Title: Plasma acylcarnitines in mice carrying WM3311 human melanoma xenografts: ketogenic diet with medium-chain triglycerides versus control diet

Mice bearing xenografts of the human melanoma line WM3311 were switched to either a control diet or a ketogenic diet once tumors reached about 100 mm3. The ketogenic diet was based on long-chain triglycerides and supplemented with C8 and C10 medium-chain triglycerides, which the liver oxidises rapidly and turns readily into ketone bodies. Blood plasma was profiled with a targeted acylcarnitine assay, a panel that reports on mitochondrial fatty-acid and amino-acid oxidation.

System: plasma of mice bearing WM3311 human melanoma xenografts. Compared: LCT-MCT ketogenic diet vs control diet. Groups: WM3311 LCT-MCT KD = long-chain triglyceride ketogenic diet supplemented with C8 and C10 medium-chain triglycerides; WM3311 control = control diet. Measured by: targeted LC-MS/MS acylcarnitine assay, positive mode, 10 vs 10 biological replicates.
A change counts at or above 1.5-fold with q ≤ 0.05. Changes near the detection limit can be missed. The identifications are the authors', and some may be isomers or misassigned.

Of 30 compounds tested, 10 were higher and none lower in “WM3311 LCT-MCT KD” than in “WM3311 control”.

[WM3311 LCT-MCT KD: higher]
Molecule	Fold	Same direction in	q
CAR DC5:0;3Me	3.8-fold	10/10	5e-06
CAR 10:0	3.6-fold	10/10	2e-05
CAR 8:0	2.7-fold	10/10	9e-05
CAR 4:0;OH	2.6-fold	9/10	0.0007
CAR 18:0	2.5-fold	10/10	2e-05
CAR DC5:0	1.9-fold	10/10	3e-05
CAR 6:0	1.9-fold	8/10	0.02
CAR 18:2	1.7-fold	10/10	0.002
CAR 6:0;OH	1.6-fold	9/10	0.01
CAR 12:0;OH	1.5-fold	9/10	0.02

Octanoylcarnitine (CAR 8:0) and decanoylcarnitine (CAR 10:0) are among the largest increases, matching the C8 and C10 fats in the diet. 3-Hydroxybutyrylcarnitine, a ketone-body conjugate, and 3-methylglutarylcarnitine also rise.